Cdh13 (Cadherin-13) in Rattus norvegicus

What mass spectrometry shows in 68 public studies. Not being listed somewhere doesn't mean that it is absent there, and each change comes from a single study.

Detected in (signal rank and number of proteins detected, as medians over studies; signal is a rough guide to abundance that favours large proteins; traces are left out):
• left atrium | #220 of 5600 (1 study)
• right atrium | #240 of 5700 (1 study)
• left ventricle | #450 of 5400 (1 study)
• skeletal muscle | #370 of 3400 (1 study)
• bone marrow mesenchymal stromal cells | #550 of 7300 (1 study)
• right ventricle | #540 of 5300 (1 study)
• cerebrospinal fluid | #210 of 730 (2 studies, 170 to 250)
• urine | #390 of 1900 (1 study)
• medial amygdala | #650 of 4500 (1 study)
• periodontal ligament | #290 of 600 (1 study)
• brain | #760 of 3900 (3 studies, 650 to 1100)
• cortical neurons | #760 of 3300 (2 studies, 560 to 950)
• heart | #770 of 3200 (10 studies, middle half 600 to 880)
• plantaris muscle | #460 of 1100 (1 study)
• tibialis anterior muscle | #380 of 640 (1 study)
• heart left ventricle | #870 of 3300 (4 studies, 440 to 1200)
• biotube graft | #640 of 1600 (1 study)
• neocortex | #950 of 3300 (1 study)
• cochlea | #780 of 2000 (1 study)
• cerebral cortex | #1100 of 3900 (1 study)
• nucleus accumbens | #1500 of 5900 (2 studies, 1400 to 1500)
• spinal dorsal horn | #800 of 1700 (1 study)
• neurointermediate lobe of pituitary | #1700 of 7400 (2 studies, 1600 to 1700)
• spinal cord | #1700 of 6700 (2 studies, 1500 to 1900)
• atrial cardiomyocytes | #1400 of 4400 (1 study)
• hippocampus | #1500 of 4400 (9 studies, middle half 950 to 1600)
• cardiomyocytes | #1500 of 4700 (2 studies, 830 to 2300)
• medial prefrontal cortex | #1500 of 4500 (1 study)
• cardiac fibroblasts | #1200 of 2800 (1 study)
• trigeminal ganglion | #1700 of 4800 (1 study)
• cardiomyocyte-neuron co-culture | #1200 of 2500 (1 study)
• lung | #2300 of 7600 (2 studies, 1600 to 2900)
• colon | #1200 of 1800 (1 study)
• submandibular gland | #2000 of 4700 (1 study)
• visual cortex | #1300 of 1900 (1 study)
• frontal cortex | #2500 of 5800 (2 studies, 1600 to 3400)
• cerebellar white matter | #2400 of 4900 (1 study)
• kidney | #3100 of 6500 (2 studies, 2900 to 3300)
• cerebellum molecular layer | #2900 of 5100 (1 study)
• kidney tubules | #3900 of 5900 (1 study)
• glomerulus | #4300 of 6200 (1 study)

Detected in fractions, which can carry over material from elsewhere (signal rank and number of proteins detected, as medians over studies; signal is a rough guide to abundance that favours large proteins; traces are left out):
• L6 myoblasts, membranes | #230 of 6200 (1 study)
• cortical neurons, cell surface | #190 of 830 (1 study)
• hippocampus, synaptoneurosomes | #580 of 3800 (1 study)
• brain, synaptic vesicles | #470 of 2300 (2 studies, 400 to 540)
• right ventricle, mitochondria | #570 of 2500 (1 study)
• frontal cortex, synaptosomes | #1100 of 6700 (1 study)

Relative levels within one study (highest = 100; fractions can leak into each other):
• left atrium 100, right atrium 99, left ventricle 54, right ventricle 44
• skeletal muscle 100, lung 15, kidney 6, testis 2
• microvascular fragment spheroids 100, angiotumoroids 16, tumor cell spheroids 2

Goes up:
• angiotumoroids of primary rat breast tumor cells co-cultured with adipose-derived microvascular fragments in low-attachment culture vs spheroids of primary rat breast tumor cells grown in low-attachment culture; angiotumoroid (tumor cells plus microvascular fragments) vs tumor cell spheroid: 7.2-fold (n=4)
• hippocampus of 8.5-month-old male rats; NHE6 knockout vs wild type: 1.3-fold (n=7)

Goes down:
• angiotumoroids of primary rat breast tumor cells co-cultured with adipose-derived microvascular fragments in low-attachment culture vs spheroids of rat adipose-derived microvascular fragments grown in low-attachment culture; angiotumoroid (tumor cells plus microvascular fragments) vs microvascular fragment spheroid: 5.9-fold (n=4)
• membrane-enriched fraction of rat L6 myoblast cell line differentiated into myotubes; 3 days of differentiation vs undifferentiated myoblasts: 1.5-fold (n=3)
• membrane-enriched fraction of rat L6 myoblast cell line differentiated into myotubes; 7-day myotubes vs undifferentiated myoblasts: 2.4-fold (n=3)

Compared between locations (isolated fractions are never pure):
• Rattus norvegicus brain; synaptic vesicle fraction vs synaptosome fraction: 1.6-fold higher (n=3)
• femoral bone tissue of rats; defect callus with scaffold vs contralateral bone, diabetic rats, 21 days: 2.1-fold higher (n=4)
• heart tissue of rats; left atrium vs left ventricle: 1.8-fold higher (n=3)
• Rattus norvegicus; lung vs kidney: 2.1-fold higher (n=4)
• heart tissue of rats; right atrium vs right ventricle: 2.2-fold higher (n=3)
• Rattus norvegicus; leg muscle vs kidney: 17-fold higher (n=4)